**Clostridioides difficile rpmD Large ribosomal subunit protein uL30**

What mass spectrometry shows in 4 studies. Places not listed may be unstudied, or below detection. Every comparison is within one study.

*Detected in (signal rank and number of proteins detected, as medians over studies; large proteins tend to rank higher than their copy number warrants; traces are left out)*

- cultured cells [rank 52 of 1600 (3 studies, 45 to 95)]
- cultured cells (Clostridioides difficile with Agathobacter rectalis) [rank 120 of 1700 (1 study)]

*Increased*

- spores of Clostridioides difficile 630 vs vegetative cells of Clostridioides difficile 630 grown in culture | spores vs vegetative cells | 11× (n=3)